**EBP (3-beta-hydroxysteroid-Delta(8),Delta(7)-isomerase) in Homo sapiens (entries 1 to 236 of 708)**

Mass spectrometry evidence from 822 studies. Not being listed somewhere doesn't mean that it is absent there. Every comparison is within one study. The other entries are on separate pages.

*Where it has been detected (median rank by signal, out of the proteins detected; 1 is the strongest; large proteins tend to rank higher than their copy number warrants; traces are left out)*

CD8+ CAR-T cells; rank 100 of 6400 (1 study)
intestinal organoid monolayers (Homo sapiens with microbial community); rank 100 of 6300 (1 study)
jejunal enteroids; rank 130 of 6700 (1 study)
IMR-90 cells; rank 170 of 7500 (1 study)
CuFi-5 cells; rank 130 of 3700 (1 study)
Huh7 cells (Homo sapiens with Dengue virus); rank 100 of 1800 (1 study)
CD4+ CAR-T cells; rank 210 of 5100 (1 study)
CaOV3 cells; rank 210 of 5000 (1 study)
amniotic fluid cells; rank 160 of 2700 (1 study)
MFM223 and MDA-MB-231 cells; rank 280 of 6900 (1 study)
Huh7 cells (Homo sapiens with Poliovirus); rank 150 of 1800 (1 study)
SK-HEP-1 cells; rank 240 of 3600 (1 study)
OVSAHO cells; rank 280 of 5000 (1 study)
LM3 cells; rank 330 of 5300 (1 study)
intracellular in epithelial cells (Pseudomonas aeruginosa with Homo sapiens); rank 300 of 4200 (1 study)
A549-ACE2 cells (Homo sapiens with Severe acute respiratory syndrome-related coronavirus); rank 360 of 5700 (1 study)
OV231 cells; rank 430 of 7200 (1 study)
KM12SM cells; rank 450 of 6700 (1 study)
microglia; rank 500 of 7200 (1 study)
Huh7 cells; rank 500 of 7200 (11 studies, middle half 310 to 930)
HEK293A cells; rank 400 of 4400 (1 study)
LS174T cells; rank 470 of 6000 (1 study)
liver metastasis; rank 520 of 7000 (1 study)
SK-MEL-147 cells; rank 560 of 8000 (1 study)
SW620 cells; rank 510 of 6800 (3 studies, 480 to 4400)
bronchial epithelial cells (Homo sapiens with Severe acute respiratory syndrome-related coronavirus); rank 470 of 5400 (1 study)
KM12C cells; rank 530 of 6800 (1 study)
jejunal enterocytes; rank 510 of 6200 (1 study)
primary hepatocytes; rank 460 of 4900 (3 studies, 170 to 570)
prostate tumor orthograft (Homo sapiens with Mus musculus); rank 370 of 3000 (1 study)
Huh7 cells (Homo sapiens with Zika virus); rank 290 of 1800 (1 study)
NIH:OVCAR-3 cells; rank 500 of 4900 (1 study)
SU-DIPGXIII cells; rank 370 of 2600 (1 study)
bronchial epithelial cells (Homo sapiens with Severe acute respiratory syndrome coronavirus 2); rank 530 of 5400 (1 study)
Calu-3 cells (Homo sapiens with Severe acute respiratory syndrome coronavirus 2); rank 630 of 7400 (3 studies, 49 to 2000)
prostate cancer organoids; rank 620 of 7100 (1 study)
C3A cells; rank 440 of 3400 (1 study)
Huh-7 Lunet cells; rank 390 of 2700 (1 study)
cultured adipocytes; rank 590 of 6000 (1 study)
HEK293 Flp-In cells; rank 700 of 8400 (1 study)
NCI-H1975 cells; rank 570 of 5500 (2 studies, 290 to 860)
MKN45 cells; rank 380 of 2400 (1 study)
keratinocytes; rank 490 of 4000 (5 studies, 360 to 1300)
HL-60 cells; rank 580 of 5400 (3 studies, 580 to 970)
SK-N-BE(2)-C cells; rank 560 of 4700 (1 study)
AC16 cells; rank 660 of 6500 (2 studies, 410 to 920)
PEO1 cells; rank 680 of 6300 (1 study)
DU145 cells; rank 680 of 6200 (2 studies, 670 to 690)
hepatocyte spheroids; rank 500 of 3200 (3 studies, 280 to 870)
SCC-25 cells; rank 500 of 3300 (1 study)
HCT-15 cells; rank 650 of 5400 (1 study)
CD8+ T cell clones; rank 490 of 2800 (1 study)
MCF10A cells; rank 750 of 6800 (6 studies, 290 to 1500)
jejunal mucosa; rank 740 of 6400 (1 study)
colon organoids; rank 680 of 5400 (2 studies, 570 to 790)
22Rv1 cells; rank 670 of 5200 (7 studies, 270 to 4300)
liver; rank 650 of 4700 (19 studies, middle half 490 to 800)
H1944 cells; rank 490 of 2700 (1 study)
KURAMOCHI cells; rank 690 of 5100 (1 study)
BLM cells; rank 850 of 7700 (1 study)
Huh7 cells (Homo sapiens with Severe acute respiratory syndrome coronavirus 2); rank 880 of 7600 (1 study)
MDA-MB-415 cells; rank 640 of 4000 (1 study)
granulosa cells; rank 640 of 4000 (4 studies, 230 to 2000)
cultured cancer cells; rank 940 of 8300 (1 study)
HGEK-16 gingival keratinocytes (Homo sapiens with Aggregatibacter actinomycetemcomitans); rank 600 of 3300 (1 study)
Ishikawa cells; rank 660 of 3900 (1 study)
hepatocytes; rank 640 of 3500 (7 studies, 290 to 1300)
HT-29 cells; rank 980 of 8300 (4 studies, 120 to 2600)
SW480 cells; rank 890 of 6700 (4 studies, 500 to 1200)
ES-2 cells; rank 760 of 4800 (1 study)
H460 cells; rank 770 of 4800 (2 studies, 480 to 1100)
IMR-32 cells; rank 640 of 3200 (1 study)
enteroids; rank 910 of 6300 (1 study)
MIA PaCa-2 cells; rank 830 of 5200 (6 studies, 450 to 2000)
limbal epithelial stem cells; rank 740 of 4100 (1 study)
iPSC-derived microglia; rank 820 of 5000 (2 studies, 240 to 1400)
BEAS-2B cells; rank 840 of 5100 (2 studies, 600 to 1100)
HSC-6 cells; rank 670 of 3200 (1 study)
adrenal medulla; rank 580 of 2400 (1 study)
bone marrow plasma cells; rank 740 of 3900 (1 study)
ABC-1 cells; rank 690 of 3300 (1 study)
HEK293T cells (Homo sapiens with Severe acute respiratory syndrome coronavirus 2); rank 870 of 5200 (1 study)
MM1 cells; rank 940 of 5900 (3 studies, 560 to 1300)
bile duct; rank 840 of 4600 (1 study)
MKL-1 cells (Homo sapiens with Merkel cell polyomavirus); rank 780 of 3900 (1 study)
Huh7 xenograft tumor (Homo sapiens with Mus musculus); rank 830 of 4400 (1 study)
MV4-11 cells; rank 1000 of 6300 (6 studies, 770 to 1800)
HEK293 cells; rank 1000 of 6400 (37 studies, middle half 790 to 1800)
HGEK-16 gingival keratinocytes; rank 720 of 3100 (1 study)
glioblastoma stem cells; rank 710 of 2900 (2 studies, 210 to 1200)
HMy2.C1R cells; rank 1200 of 7700 (1 study)
head and neck squamous cell carcinoma tumor; rank 1300 of 9200 (1 study)
A549-ACE2 cells; rank 980 of 5400 (2 studies, 410 to 1500)
CD4+ T cells; rank 1200 of 7700 (2 studies, 330 to 2000)
colorectal cancer organoid cells; rank 920 of 4700 (2 studies, 750 to 1100)
NUGC-4 cells; rank 650 of 2300 (1 study)
fibroblasts; rank 920 of 4700 (3 studies, 780 to 1800)
A549-ACE2 cells (Homo sapiens with Severe acute respiratory syndrome coronavirus 2); rank 990 of 5400 (2 studies, 360 to 1600)
cerebral organoids; rank 1000 of 5400 (5 studies, 420 to 2900)
patient-derived tumoroids; rank 1100 of 6600 (1 study)
prostate cancer cells; rank 1300 of 8400 (2 studies, 1200 to 1300)
PLB-985 cells; rank 1100 of 5900 (1 study)
SUM159PT cells; rank 1000 of 5400 (2 studies, 740 to 1300)
HPAF-II cells; rank 820 of 3400 (2 studies, 580 to 1100)
Calu-3 cells; rank 1200 of 7400 (2 studies, 640 to 1800)
glioma stem cells; rank 1200 of 7000 (3 studies, 550 to 2400)
Merkel cell carcinoma xenograft tumor (Homo sapiens with Mus musculus); rank 1500 of 11000 (1 study)
KG-1 cells; rank 1100 of 6000 (1 study)
bronchial epithelial cells; rank 960 of 4600 (2 studies, 470 to 1500)
monocyte-derived macrophages; rank 1100 of 5700 (6 studies, 520 to 2700)
trophectoderm-like cells; rank 1300 of 8600 (1 study)
HGEK-16 gingival keratinocytes (Homo sapiens with Aggregatibacter aphrophilus); rank 820 of 3300 (1 study)
RCC4 cells; rank 1100 of 6300 (1 study)
MOLM-13 cells; rank 1300 of 7600 (2 studies, 1200 to 1300)
iPSC-derived neurons; rank 1200 of 6800 (4 studies, 900 to 1500)
OV81.2 cells; rank 1300 of 7200 (1 study)
HepaRG cells; rank 720 of 2300 (2 studies, 430 to 1000)
pancreatic duct-like organoids; rank 970 of 4200 (1 study)
A549 cells (Homo sapiens with Severe acute respiratory syndrome coronavirus 2); rank 850 of 3200 (2 studies, 820 to 890)
U2OS cells; rank 1100 of 5700 (10 studies, middle half 810 to 2800)
liver sinusoidal endothelial cells; rank 1300 of 6800 (1 study)
T-REx-293 cells; rank 1300 of 7100 (2 studies, 640 to 1900)
HepG2 cells; rank 1200 of 6400 (18 studies, middle half 960 to 1700)
pancreatic ductal adenocarcinoma xenograft (Homo sapiens with Mus musculus); rank 820 of 2800 (1 study)
organotypic epidermis; rank 1300 of 6700 (1 study)
SK-BR-3 cells; rank 880 of 3200 (1 study)
HFE145 cells; rank 760 of 2400 (1 study)
brain endothelial cells; rank 1400 of 8500 (1 study)
SW1463 cells; rank 1400 of 8600 (1 study)
A2780 cells; rank 1300 of 7300 (3 studies, 280 to 4700)
OE33 cells; rank 1100 of 4600 (2 studies, 920 to 1200)
A431 cells; rank 1200 of 6200 (4 studies, 240 to 1400)
SaOS-2 cells; rank 1300 of 7000 (1 study)
iPSC-derived astrocytes; rank 1300 of 6900 (3 studies, 1300 to 2800)
K562 cells; rank 1300 of 6200 (13 studies, middle half 880 to 1800)
2102Ep cells; rank 900 of 3200 (1 study)
rectal cancer; rank 1000 of 4000 (1 study)
liver endothelial cells; rank 1500 of 8400 (1 study)
colon goblet cells; rank 1300 of 6800 (1 study)
liver spheroids; rank 980 of 3700 (2 studies, 980 to 990)
brain organoids (Homo sapiens with Oropouche virus); rank 1200 of 5200 (1 study)
H1975 cells; rank 890 of 3000 (1 study)
neural stem cells; rank 1500 of 8400 (2 studies, 910 to 2100)
Capan-2 cells; rank 1100 of 4900 (1 study)
U-87 MG cells; rank 1200 of 5200 (4 studies, 320 to 2300)
OMM2.3 cells; rank 950 of 3300 (1 study)
kidney endothelial cells; rank 1500 of 8500 (1 study)
HAP1 cells; rank 1400 of 7100 (10 studies, middle half 490 to 2100)
transplanted colon organoids; rank 1100 of 4700 (1 study)
peripheral blood AML blasts; rank 1200 of 5500 (1 study)
Jurkat cells; rank 1300 of 6500 (10 studies, middle half 940 to 2000)
PL-21 cells; rank 1300 of 5700 (1 study)
DLD-1 cells; rank 1200 of 5600 (6 studies, 420 to 2100)
HSMM-C3 cells; rank 1100 of 4100 (1 study)
ML-2 cells; rank 1300 of 5800 (1 study)
skin tumor; rank 1400 of 6500 (1 study)
podocytes; rank 830 of 2400 (1 study)
BE(2)-C cells; rank 1200 of 5400 (2 studies, 410 to 2100)
cytotrophoblast progenitor cells; rank 910 of 2900 (1 study)
thoracic aorta; rank 1400 of 6800 (1 study)
B-ALL cells; rank 730 of 1800 (1 study)
AMO-1 cells; rank 1200 of 5300 (1 study)
PC-3 cells; rank 1400 of 6400 (9 studies, middle half 1200 to 2000)
MDA-MB-231 cells; rank 1100 of 4300 (18 studies, middle half 870 to 1700)
hepatic progenitor cells; rank 1000 of 3400 (1 study)
QH cells; rank 1000 of 3500 (1 study)
sputum; rank 880 of 2600 (1 study)
RD cells; rank 1500 of 7700 (2 studies, 1100 to 2000)
adrenal gland; rank 1400 of 6300 (3 studies, 280 to 4100)
OVCAR-8 cells; rank 1400 of 6000 (1 study)
lung endothelial cells; rank 1600 of 8500 (1 study)
T cells; rank 1100 of 3900 (4 studies, 360 to 1500)
blood outgrowth endothelial cells; rank 1600 of 8300 (1 study)
HEK293T cells; rank 1300 of 5400 (31 studies, middle half 760 to 1800)
hepatocyte-like cells; rank 1000 of 3300 (1 study)
intestinal epithelial cell monolayers; rank 1300 of 5500 (1 study)
cardiac fibroblasts; rank 1100 of 3900 (1 study)
iPSC-derived cardiomyocytes; rank 1400 of 6000 (5 studies, 1100 to 2000)
N/TERT keratinocytes; rank 1200 of 4700 (1 study)
pancreas; rank 1400 of 6200 (3 studies, 820 to 4300)
THP-1 macrophages; rank 1300 of 4900 (5 studies, 540 to 2800)
iPSC-derived endothelial cells; rank 1500 of 6700 (1 study)
skin organoid epidermis; rank 1500 of 7100 (1 study)
MNT-1 cells; rank 1400 of 5800 (2 studies, 420 to 2400)
HUVEC-CS cells; rank 1400 of 5900 (1 study)
H4 cells; rank 1300 of 5100 (1 study)
SK-MEL-2 cells; rank 1500 of 6600 (1 study)
MCF-7 cells; rank 1400 of 5500 (16 studies, middle half 1000 to 1800)
cardiac endothelial cells; rank 1700 of 8400 (1 study)
aortic endothelial cells; rank 1800 of 8600 (1 study)
Ewing sarcoma cells; rank 1600 of 7300 (1 study)
SKM-1 cells; rank 1500 of 6000 (1 study)
NCI-H660 cells; rank 1900 of 9500 (1 study)
Expi293F cells; rank 1100 of 3400 (1 study)
colon cancer cells; rank 1500 of 6100 (1 study)
JSQ-3 cells; rank 1100 of 3300 (1 study)
Huh7 cells (Homo sapiens with MERS coronavirus); rank 1600 of 6900 (1 study)
SK-MEL-239 cells; rank 1300 of 4700 (1 study)
Mono-Mac-6 cells; rank 1500 of 6000 (1 study)
iPSC-derived macrophages; rank 1500 of 6100 (2 studies, 1100 to 2000)
induced hepatocytes; rank 1500 of 5900 (1 study)
endothelial colony forming cells; rank 1800 of 8300 (1 study)
Panc-1 cells; rank 1700 of 7500 (4 studies, 870 to 2600)
U937 cells; rank 1400 of 4900 (3 studies, 890 to 1400)
skeletal muscle myotubes; rank 1200 of 3600 (1 study)
LX-2 cells; rank 1700 of 7300 (2 studies, 1200 to 2300)
anterior lens capsule; rank 1500 of 5500 (1 study)
Flp-In T-REx 293 cells; rank 1900 of 8300 (1 study)
pancreatic stellate cells; rank 1300 of 4200 (1 study)
left ventricle; rank 1600 of 6200 (3 studies, 1400 to 2200)
2-cell embryo; rank 1600 of 6100 (1 study)
MUTZ-3 cells; rank 1300 of 4200 (1 study)
WaGa cells (Homo sapiens with Merkel cell polyomavirus); rank 1300 of 4200 (1 study)
iPSC-derived dopaminergic neurons; rank 1900 of 8800 (1 study)
OPM-2 cells; rank 1900 of 8100 (1 study)
induced pluripotent stem cells; rank 1700 of 7000 (14 studies, middle half 1500 to 2400)
iPSC-derived cardiac cells; rank 1700 of 6800 (1 study)
A-498 cells; rank 1200 of 3300 (1 study)
endometrial stromal cells; rank 750 of 1300 (1 study)
AGS cells; rank 1500 of 5300 (3 studies, 1100 to 1800)
RPTEC/TERT1 cells; rank 1300 of 4000 (1 study)
Ramos cells; rank 1600 of 5500 (4 studies, 220 to 2800)
LUHMES cells; rank 1500 of 4700 (2 studies, 920 to 2000)
LS180 cells; rank 2200 of 11000 (1 study)
sperm; rank 1500 of 5000 (4 studies, 680 to 1700)
HGEK-16 gingival keratinocytes (Homo sapiens with Aggregatibacter aphrophilus with Aggregatibacter actinomycetemcomitans); rank 1200 of 3300 (1 study)
SET-2 cells; rank 1700 of 5900 (1 study)
gingival epithelial cells; rank 730 of 1100 (1 study)
skin fibroblasts; rank 1500 of 4500 (5 studies, 720 to 4800)
RH36 cells; rank 1400 of 4300 (1 study)
CCRF-CEM cells; rank 1300 of 3600 (1 study)
HBLAK cells; rank 1100 of 2400 (1 study)
induced neurons; rank 1900 of 7600 (3 studies, 1200 to 6100)
HSB-2 cells; rank 1300 of 3300 (1 study)
MOLT-16 cells; rank 1300 of 3400 (1 study)
PC-3 and PC-3M cells; rank 1100 of 2600 (1 study)